## C4B63_63g91 (Rab-GAP TBC domain-containing protein) in Trypanosoma cruzi [A0A2V2UYH4]

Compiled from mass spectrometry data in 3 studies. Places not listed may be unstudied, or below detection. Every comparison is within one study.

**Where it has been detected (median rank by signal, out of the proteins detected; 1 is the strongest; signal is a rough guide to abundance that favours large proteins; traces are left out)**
- cultured cells (Trypanosoma cruzi with Rattus norvegicus) [no. 480 of 3100 (1 study)]
- cultured cells [no. 570 of 3200 (1 study)]
- trypomastigotes [no. 780 of 2300 (1 study)]

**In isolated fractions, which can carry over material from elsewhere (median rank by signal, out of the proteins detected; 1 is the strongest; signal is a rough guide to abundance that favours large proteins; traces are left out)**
- cultured cells, soluble fraction [no. 330 of 2000 (1 study)]

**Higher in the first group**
- Trypanosoma cruzi Sylvio X10 metacyclic trypomastigotes purified from culture vs Trypanosoma cruzi Sylvio X10 epimastigotes from axenic culture | metacyclic trypomastigotes vs epimastigotes | 1.4x (n=4)